**LOC542360 – Nucleoredoxin1, Zea mays [A0A1D6K5D2]**

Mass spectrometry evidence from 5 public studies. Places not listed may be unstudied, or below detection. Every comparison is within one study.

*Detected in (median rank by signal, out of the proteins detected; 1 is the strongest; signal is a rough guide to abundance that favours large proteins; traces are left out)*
  root: rank 140 of 1600 (2 studies, 110 to 180)
  root (Zea mays with Herbaspirillum seropedicae): rank 330 of 1000 (1 study)
  leaf: rank 600 of 1700 (1 study)

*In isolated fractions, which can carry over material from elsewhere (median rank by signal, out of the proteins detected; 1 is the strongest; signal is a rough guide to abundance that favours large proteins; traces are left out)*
  root apoplast, apoplastic fluid: rank 210 of 1200 (1 study)

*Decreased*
  low nitrogen (10% N) vs high nitrogen (100% N) — roots of popcorn inbred line P2 (high nitrogen use efficiency) at V6 stage — 1.9× (n=3)